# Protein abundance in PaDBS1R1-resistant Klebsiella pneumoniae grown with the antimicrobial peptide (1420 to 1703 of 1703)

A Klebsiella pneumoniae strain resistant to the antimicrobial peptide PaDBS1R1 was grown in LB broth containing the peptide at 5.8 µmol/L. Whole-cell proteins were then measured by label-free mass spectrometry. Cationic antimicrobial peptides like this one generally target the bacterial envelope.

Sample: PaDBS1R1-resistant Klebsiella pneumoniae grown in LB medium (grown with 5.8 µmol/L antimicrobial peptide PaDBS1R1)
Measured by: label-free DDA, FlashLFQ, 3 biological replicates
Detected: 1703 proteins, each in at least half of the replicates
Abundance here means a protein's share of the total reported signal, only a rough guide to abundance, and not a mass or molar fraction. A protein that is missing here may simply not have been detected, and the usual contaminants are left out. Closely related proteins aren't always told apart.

1420. argT (Lysine-, arginine-, ornithine-binding periplasmic protein)	50 ppm
1421. sapF (Peptide transport protein (ABC superfamily, atp_bind))	50 ppm
1422. KPN_03890 (Cellulose synthase operon protein D)	50 ppm
1423. rnt (Ribonuclease T)	49 ppm
1424. modE (Molybdate uptake regulatory protein)	49 ppm
1425. ydbK (Putative oxidoreductase, Fe-S subunit)	49 ppm
1426. KPN_02545 (Regulator of gluconate (Gnt) operon)	48 ppm
1427. hemN (Coproporphyrinogen-III oxidase)	48 ppm
1428. ydcT (Putative ABC transporter ATP-binding protein)	48 ppm
1429. yrfE (Conserved protein, MutT-like protein)	48 ppm
1430. KPN_04753 (Putative LACI-type transcriptional regulator)	48 ppm
1431. KPN_00426 (ABC transporter)	48 ppm
1432. mntR (Conserved protein, Winged helix domain)	48 ppm
1433. ydiI (1,4-dihydroxy-2-naphthoyl-CoA hydrolase)	47 ppm
1434. hypD (Hydrogenase maturation factor)	46 ppm
1435. baeR (Response regulator in two-component regulatory system with BaeS (OmpR family))	46 ppm
1436. fimH (Minor fimbrial subunit)	46 ppm
1437. cutC (PF03932 family protein CutC)	46 ppm
1438. KPN_01486 (Putative outer membrane efflux protein)	46 ppm
1439. ybjD (Conserved protein, nucleotide triphosphate hydrolase domain)	46 ppm
1440. potD (Putrescine-binding periplasmic protein)	46 ppm
1441. ycfW (Putative kinase)	45 ppm
1442. ypfE (Putative carboxysome structural protein, ethanol utilization)	45 ppm
1443. KPN_01456 (2-dehydropantoate 2-reductase)	45 ppm
1444. ptr (Protease III)	45 ppm
1445. katE (Catalase)	45 ppm
1446. aegA (Putative oxidoreductase, Fe-S subunit (Anaerobically expressed gene))	45 ppm
1447. ispA (Geranyltranstransferase (Farnesyldiphosphate synthase))	45 ppm
1448. KPN_01556 (Uncharacterized protein)	44 ppm
1449. KPN_01007 (Putative bacterial extracellular solute-binding protein)	44 ppm
1450. cbiJ (Uncharacterized protein)	44 ppm
1451. ribF (Riboflavin biosynthesis protein)	44 ppm
1452. phoB (Positive response regulator for pho regulon, sensor is PhoR (Or CreC))	44 ppm
1453. ydcP (Putative protease)	44 ppm
1454. KPN_01744 (D-allulose-6-phosphate 3-epimerase)	44 ppm
1455. KPN_00523 (Aminobenzoyl-glutamate utilization protein)	44 ppm
1456. KPN_00072 (Transcriptional regulator, LysR family)	43 ppm
1457. rnd (Ribonuclease D)	43 ppm
1458. ypfJ (Uncharacterized protein)	43 ppm
1459. pocR (HTH araC/xylS-type domain-containing protein)	43 ppm
1460. lldP (L-lactate permease)	43 ppm
1461. cysP (Thiosulfate binding protein)	43 ppm
1462. ybjN (Putative sensory transduction regulator)	42 ppm
1463. KPN_00520 (Putative periplasmic binding protein)	42 ppm
1464. bolA (Possible regulator of murein genes)	42 ppm
1465. orfZ (Glycerol dehyrdratase activator)	42 ppm
1466. ychA (Putative transcriptional regulator)	42 ppm
1467. dkgA (2,5-diketo-D-gluconate reductase A)	41 ppm
1468. lysA (Diaminopimelate decarboxylase)	41 ppm
1469. ybjI (Conserved protein, phophatase-like domain)	41 ppm
1470. KPN_03299 (Putative enzyme)	41 ppm
1471. tas (Putative reductase, NAD(P)-linked)	41 ppm
1472. trkA (Potassium transporter peripheral membrane component)	41 ppm
1473. potA (Spermidine/putrescine import ATP-binding protein PotA)	41 ppm
1474. ybiK (L-asparaginase)	41 ppm
1475. KPN_04028 (Nudix hydrolase domain-containing protein)	41 ppm
1476. wabN (Deacetylase)	40 ppm
1477. coaE (Dephospho-CoA kinase)	40 ppm
1478. KPN_00782 (Diguanylate phosphodiesterase)	40 ppm
1479. hycG (Oxidored_q6 domain-containing protein)	40 ppm
1480. greB (Transcription elongation factor GreB)	40 ppm
1481. yajF (Possible NAGC-like transcriptional regulator)	39 ppm
1482. KPN_02152 (Putative 5-methyltetrahydropteroyltriglutamate-homocysteine methyltransferase)	39 ppm
1483. hemD (Uroporphyrinogen-III synthase)	39 ppm
1484. nudC (NAD-capped RNA hydrolase NudC)	39 ppm
1485. yebK (Putative transcriptional regulator (N-terminal) putative sugar-binding domain of regulator protein (C-terminal))	39 ppm
1486. ispE (4-diphosphocytidyl-2-C-methyl-D-erythritol kinase)	39 ppm
1487. sbcB (Exodeoxyribonuclease I)	39 ppm
1488. rlmH (Ribosomal RNA large subunit methyltransferase H)	39 ppm
1489. KPN_01485 (Putative O-methyltransferase)	39 ppm
1490. tyrA (T-protein)	39 ppm
1491. mdlA (ATP-binding component of a transport system)	38 ppm
1492. yciD (Outer membrane protein W colicin S4 receptor putative transport protein)	38 ppm
1493. hycB (Hydrogenase-3, Fe-S subunit (Part of FHL complex))	38 ppm
1494. yihE (Stress response kinase A)	38 ppm
1495. nlpC (Lipoprotein)	38 ppm
1496. yqjC (Uncharacterized protein)	38 ppm
1497. dnaE (DNA polymerase III subunit alpha)	38 ppm
1498. idi (Isopentenyl-diphosphate Delta-isomerase)	38 ppm
1499. sstT (Serine/threonine transporter SstT)	38 ppm
1500. ybhG (HlyD_D23 domain-containing protein)	38 ppm
1501. ygaC (Uncharacterized protein)	38 ppm
1502. eutI (Phosphate acetyltransferase)	38 ppm
1503. yeiE (Putative transcriptional regulator (LysR familiy))	37 ppm
1504. nfo (Probable endonuclease 4)	37 ppm
1505. KPN_00551 (Putative transport protein, PTS system)	37 ppm
1506. dhaB3 (Glycerol dehydratase)	37 ppm
1507. KPN_04710 (Helicase C-terminal domain-containing protein)	37 ppm
1508. rstA (Response regulator (Activator) in two-component regulatory system with RstB (OmpR family))	37 ppm
1509. yghU (Putative S-transferase)	37 ppm
1510. yqjI (PadR domain-containing protein)	37 ppm
1511. cueO (Probable periplasmic copper oxidase)	37 ppm
1512. dhaB2 (Glycerol dehydratase)	37 ppm
1513. gsk (Inosine-guanosine kinase)	36 ppm
1514. ybaL (Putative transport protein)	36 ppm
1515. nlpA (Lipoprotein)	36 ppm
1516. KPN_01350 (Putative short-chain alcohol dehydrogenas)	36 ppm
1517. csiD (Glutarate 2-hydroxylase)	36 ppm
1518. pul (Pullulanase protein)	36 ppm
1519. KPN_01121 (Putative pyridoxal phosphate biosynthetic protein PdxA)	35 ppm
1520. KPN_04512 (Poly-beta-1,6-N-acetyl-D-glucosamine synthase)	35 ppm
1521. KPN_03513 (Putative regulator, helix-turn-helix motif)	35 ppm
1522. yjbR (Uncharacterized protein)	35 ppm
1523. KPN_01159 (EAL domain-containing protein)	35 ppm
1524. yhhF (Ribosomal RNA small subunit methyltransferase D)	34 ppm
1525. smrB (Ribosome rescue factor SmrB)	34 ppm
1526. moaC (Cyclic pyranopterin monophosphate synthase)	34 ppm
1527. rbsD (D-ribose pyranase)	34 ppm
1528. glnD (Bifunctional uridylyltransferase/uridylyl-removing enzyme)	34 ppm
1529. KPN_02245 (Peripla_BP_4 domain-containing protein)	34 ppm
1530. KPN_00351 (Putative sugar-specific permeas)	34 ppm
1531. ampE (Putative transmembrane protein, putative protease)	33 ppm
1532. ydcJ (DUF1338 domain-containing protein)	33 ppm
1533. KPN78578_03210 (UPF0178 protein KPN78578_03210)	33 ppm
1534. KPN_01011 (Carnitine monooxygenase reductase subunit)	33 ppm
1535. ypeA (Acetyltransferase KPN_02777)	33 ppm
1536. dsbG (Thiol:disulfide interchange protein)	33 ppm
1537. KPN_02543 (D-arabinitol dehydrogenase)	32 ppm
1538. KPN_01843 (DUF2543 family protein)	32 ppm
1539. KPN_03621 (Putative dehydrogenase, NAD(P)-binding, starvation-sensing protein)	32 ppm
1540. ycjI (Putative carboxypeptidase)	32 ppm
1541. ylaC (Uncharacterized protein)	32 ppm
1542. modC (Molybdenum import ATP-binding protein ModC)	32 ppm
1543. KPN_00560 (Putative secretion protein HlyD)	32 ppm
1544. KPN_03099 (Putative transcriptional regulator)	32 ppm
1545. yqgF (Putative pre-16S rRNA nuclease)	31 ppm
1546. zur (Transcriptional repressor of Zn transport system)	31 ppm
1547. tmk (Thymidylate kinase)	31 ppm
1548. exuR (Negative regulator of exu regulon, exuT, uxaAC, and uxuB)	31 ppm
1549. yeaY (Putative outer membrane protein)	31 ppm
1550. KPN_00349 (Putative fructose-1,6-bisphosphate aldolase type II)	31 ppm
1551. argA (Amino-acid acetyltransferase)	31 ppm
1552. glpC (sn-glycerol-3-phosphate dehydrogenase (Anaerobic), K-small subunit)	31 ppm
1553. mtfA (Mlc titration factor A)	31 ppm
1554. aidB (Putative acyl coenzyme A dehydrogenase)	31 ppm
1555. KPN_01152 (Putative catalase)	31 ppm
1556. uxaA (Altronate hydrolase)	31 ppm
1557. KPN_04836 (Nucleoside permease)	31 ppm
1558. KPN_01918 (Dipeptide transport protein)	31 ppm
1559. KPN_00418 (Putative dTDP-glucose pyrophosphorylase)	31 ppm
1560. pifA (Plasmid F pilA-like protein, phage inhibition)	30 ppm
1561. hfq (RNA-binding protein Hfq)	30 ppm
1562. slmA (Nucleoid occlusion factor SlmA)	30 ppm
1563. KPN_01689 (Glycerate kinase I)	30 ppm
1564. ycbJ (APH domain-containing protein)	30 ppm
1565. arsC (Arsenate reductase)	29 ppm
1566. ybbO (Short chain dehydrogenase)	29 ppm
1567. trmA (tRNA/tmRNA (uracil-C(5))-methyltransferase)	29 ppm
1568. hcp (Hydroxylamine reductase)	29 ppm
1569. fadI (3-ketoacyl-CoA thiolase)	29 ppm
1570. yicH (AsmA domain-containing protein)	28 ppm
1571. mazG (Uncharacterized protein)	28 ppm
1572. ytfG (Putative oxidoreductase)	28 ppm
1573. ybjR (Probable N-acetylmuramoyl-L-alanine amidase)	28 ppm
1574. yeeZ (Putative enzyme)	28 ppm
1575. KPN_04772 (Putative aldehyde dehydrogenase)	28 ppm
1576. nlpD (Lipoprotein)	28 ppm
1577. ymfB (Phosphatase NudJ)	28 ppm
1578. lysP (Lysine-specific permease)	27 ppm
1579. trpC (Multifunctional fusion protein)	27 ppm
1580. yehT (Putative response regulator in two-compoent regulatory system)	27 ppm
1581. znuA (High-affinity zinc uptake system periplasmic protein)	27 ppm
1582. tsaC (Threonylcarbamoyl-AMP synthase)	27 ppm
1583. hutC (Histidine utilization repressor)	26 ppm
1584. abgA (Aminobenzoyl-glutamate utilization protein)	26 ppm
1585. sapA (Peptide transport periplasmic protein)	26 ppm
1586. KPN_01905 (Putative transcriptional regulator (LysR family))	26 ppm
1587. secE (Protein translocase subunit SecE)	26 ppm, detected in 2 of 3
1588. dnaT (Replication restart protein DnaT)	26 ppm
1589. ynjE (Sulfurtransferase)	25 ppm
1590. zntA (Pb/Cd/Zn/Hg transporting ATPase (P-type ATPase family))	25 ppm
1591. livK (High-affinity branched-chain amino acid transport protein (ABC superfamily, peri_bind))	25 ppm
1592. pncB (Nicotinate phosphoribosyltransferase)	25 ppm
1593. KPN_01607 (Beta-lactamase)	25 ppm
1594. holE (DNA polymerase III, theta subunit)	25 ppm
1595. yjjG (Nucleotidase)	25 ppm
1596. mtnA (Methylthioribose-1-phosphate isomerase)	25 ppm
1597. fdhD (Sulfur carrier protein FdhD)	25 ppm
1598. KPN_02149 (Putative ABC transporter periplasmic solute-binding protein)	25 ppm
1599. betI (HTH-type transcriptional regulator BetI)	24 ppm
1600. wecF (TDP-N-acetylfucosamine:lipid II N-acetylfucosaminyltransferase)	24 ppm
1601. waaC (Heptosyltransferase I)	24 ppm
1602. hisP (ATP-binding component of histidine transport)	24 ppm
1603. KPN_02578 (Putative cellobiose-specific PTS permease)	24 ppm
1604. yqjG (Putative enzyme with S-transferase domain)	24 ppm
1605. sbmA (Microcin B17 transport protein (ABC superfamily, atp_bind and membrane))	24 ppm
1606. yhdP (Uncharacterized protein)	23 ppm
1607. KPN_02921 (Putative cytoplasmic protein)	23 ppm
1608. cdd (Cytidine deaminase)	23 ppm
1609. lnt (Apolipoprotein N-acyltransferase)	23 ppm
1610. entE (2,3-dihydroxybenzoate-AMP ligase)	22 ppm
1611. kdpB (Potassium-transporting ATPase ATP-binding subunit)	22 ppm
1612. KPN_01743 (PTS family enzyme IIA/ enzyme IIBC)	22 ppm
1613. hisC (Histidinol-phosphate aminotransferase)	22 ppm
1614. orfW (Corrinoid adenosyltransferase)	22 ppm
1615. ilvY (Positive regulator for ilvC)	22 ppm
1616. thiC (Phosphomethylpyrimidine synthase)	22 ppm
1617. ybbA (Putative ATP-binding component of a transport system)	22 ppm
1618. KPN_01122 (Putative PTS family enzyme IIBC, glucitol/sorbitol-specific)	22 ppm
1619. ybjS (Putative dehydrogenase, NAD(P)-binding)	22 ppm
1620. dnaG (DNA primase)	22 ppm
1621. KPN_01108 (Putative TonB-dependent receptor)	22 ppm
1622. yqcB (Pseudouridine synthase)	21 ppm
1623. yhcS (Putative transcriptional regulator (LysR family))	21 ppm
1624. eutJ (Ethanolamine utilization protein)	21 ppm
1625. KPN_02544 (Putative transcriptional regulator, sorC family)	21 ppm
1626. entB (2,3-dihydro-2,3-dihydroxybenzoate synthetase, isochroismatase)	21 ppm
1627. codA (Putative cytosine deaminase)	21 ppm
1628. xylR (Putative regulator of xyl operon)	21 ppm
1629. exbD (Uncharacterized protein)	21 ppm
1630. KPN_02173 (Putative translation initiation inhibitor)	21 ppm
1631. yggW (Heme chaperone HemW)	20 ppm
1632. KPN_01946 (Carboxylic ester hydrolase)	20 ppm
1633. KPN_01813 (Pyrroloquinolinquinone Synthase F)	20 ppm
1634. hypB (Guanine-nucleotide binding protein)	20 ppm
1635. pcp (Pyrrolidone-carboxylate peptidase)	20 ppm, detected in 2 of 3
1636. ubiX (Flavin prenyltransferase UbiX)	20 ppm
1637. KPN_01319 (7-alpha-hydroxysteroid dehydrogenase)	20 ppm
1638. yafJ (Putative amidotransferase)	20 ppm
1639. ycfQ (Putative regulator (TetR/AcrR family))	20 ppm
1640. KPN78578_11640 (UPF0229 protein KPN78578_11640)	20 ppm
1641. ybfE (LexA regulated)	19 ppm
1642. dacB (D-alanyl-D-alanine carboxypeptidase, fraction B penicillin-binding protein 4)	19 ppm
1643. ycbL (Putative enzyme)	19 ppm, detected in 2 of 3
1644. eutP (Putative ethanolamine utilization protein)	19 ppm
1645. ycjX (Putative enzyme)	19 ppm
1646. waaQ (Heptosyl III transferase)	19 ppm
1647. recC (RecBCD enzyme subunit RecC)	18 ppm
1648. KPN_01312 (Uncharacterized protein)	18 ppm
1649. fimG (Fimbrial morphology)	18 ppm
1650. nhaB (Na(+)/H(+) antiporter NhaB)	17 ppm
1651. cadC (Transcriptional activator of cad operon)	17 ppm
1652. ygdL (Putative enzyme)	17 ppm
1653. hypA (Hydrogenase maturation factor HypA)	16 ppm
1654. KPN_04820 (Permease IIC component)	16 ppm
1655. pulE (Type II secretion system protein E)	16 ppm
1656. topB (DNA topoisomerase 3)	16 ppm
1657. lsrB (Autoinducer 2-binding protein LsrB)	15 ppm
1658. KPN_00555 (Putative regulatory protein)	15 ppm
1659. KPN78578_43500 (UPF0597 protein KPN78578_43500)	15 ppm
1660. KPN_01746 (Putative PTS family enzyme II component, possibly ascorbate-specific)	15 ppm
1661. araF (L-arabinose-binding periplasmic protein)	15 ppm, detected in 2 of 3
1662. nadB (L-aspartate oxidase)	14 ppm
1663. cbiD (Cobalt-precorrin-5B C(1)-methyltransferase)	13 ppm
1664. pabB (Para-aminobenzoate synthase component I)	13 ppm
1665. rsmF (Ribosomal RNA small subunit methyltransferase F)	13 ppm
1666. KPN_02146 (Putative bacterial regulatory protein, TetR)	12 ppm
1667. KPN_01851 (Putative bacterial regulatory protein, MarR)	12 ppm
1668. fimI (Fimbrial protein)	12 ppm
1669. ycaJ (Putative polynucleotide enzyme)	12 ppm
1670. yigN (Putative alpha helix chain)	12 ppm
1671. lsrG ((4S)-4-hydroxy-5-phosphonooxypentane-2,3-dione isomerase)	12 ppm
1672. yaiW (Uncharacterized protein)	12 ppm
1673. KPN_03294 (Putative fimbrial protein)	11 ppm
1674. fhlA (Formate hydrogen-lyase transcriptional activator)	11 ppm
1675. KPN_00790 (Putative cation transport protein)	11 ppm, detected in 2 of 3
1676. ydfI (Putative mannitol dehydrogenase)	10 ppm
1677. dgoR (Transcriptional repressor for galactonate utilization (GntR family))	10 ppm
1678. treA (Periplasmic trehalase)	9.9 ppm
1679. hda (DnaA regulatory inactivator Hda)	9.8 ppm
1680. hycF (Hydrogenase 4 Fe-S subunit)	9.7 ppm
1681. apaH (Bis(5'-nucleosyl)-tetraphosphatase, symmetrical)	9.6 ppm
1682. yfcH (Putative cell division inhibitor, NAD(P)-binding)	9.5 ppm
1683. KPN_01548 (Urocanate reductase)	9.3 ppm
1684. yeaK (tRNA_edit domain-containing protein)	9.2 ppm
1685. lipB (Octanoyltransferase)	9.1 ppm
1686. trpE (Anthranilate synthase component 1)	8.8 ppm
1687. mrdA (Peptidoglycan D,D-transpeptidase MrdA)	8.8 ppm
1688. yejM (Putative phopshatase/sulphatase)	8.7 ppm
1689. rtn (Putative membrane protein involved in resistance to lambda and N4 phages)	7.5 ppm
1690. KPN_04734 (Outer membrane lipoprotein Blc)	6.9 ppm
1691. pxpA (5-oxoprolinase subunit A)	6.9 ppm
1692. gatY (D-tagatose-1,6-bisphosphate aldolase subunit GatY)	6.4 ppm
1693. gluQ (Glutamyl-Q tRNA(Asp) synthetase)	6.1 ppm
1694. yrdA (Putative acyl transferase, ferripyochelin-binding)	6 ppm, detected in 2 of 3
1695. cca (Multifunctional CCA protein)	5.8 ppm
1696. KPN_01201 (Putative chitinase II)	5.6 ppm, detected in 2 of 3
1697. KPN_01351 (Putative bacterial regulatory protein, TetR)	5.3 ppm
1698. lldR (Putative transcriptional repressor for L-lactate utilization (GntR family))	5 ppm
1699. KPN_01793 (DUF2235 domain-containing protein)	4.2 ppm
1700. KPN_01405 (Putative glycoside hydrolase)	4.1 ppm
1701. KPN_02171 (Putative LysR family transcriptional regulator)	3.3 ppm, detected in 2 of 3
1702. KPN_00589 (Putative bacterial regulatory protein, LysR)	2.9 ppm, detected in 2 of 3
1703. mutH (DNA mismatch repair protein MutH)	1.9 ppm, detected in 2 of 3